**Rv0885 – Uncharacterized protein Rv0885, Mycobacterium tuberculosis [P9WKQ5]**

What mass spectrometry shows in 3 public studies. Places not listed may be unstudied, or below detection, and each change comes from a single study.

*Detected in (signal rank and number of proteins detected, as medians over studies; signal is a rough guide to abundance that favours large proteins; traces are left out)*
cultured cells: rank 980 of 2500 (2 studies, 400 to 1600)

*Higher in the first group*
Mycobacterium tuberculosis H37Rv cultured in Middlebrook 7H9 broth; DETA/NO (20 h) vs untreated: 2.5-fold (n=3)

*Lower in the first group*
Mycobacterium tuberculosis H37Ra cells grown in 7H9 medium with OADC; corramycin (0.125x MIC, 5 d) vs DMSO: 2.3-fold (n=4)